cfl1l, Cfl1 protein in Danio rerio

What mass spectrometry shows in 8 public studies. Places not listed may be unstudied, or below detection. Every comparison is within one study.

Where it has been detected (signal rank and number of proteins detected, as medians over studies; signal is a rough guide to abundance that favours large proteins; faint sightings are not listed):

larval trunk — #100 of 5700 (1 study)
endothelial cells — #64 of 2000 (1 study)
sperm — #200 of 4700 (1 study)
eye — #330 of 2700 (1 study)
larva — #310 of 1300 (1 study)
embryo — #480 of 2700 (2 studies, 320 to 640)
atrium — #960 of 5300 (1 study)
ventricle — #1500 of 5000 (1 study)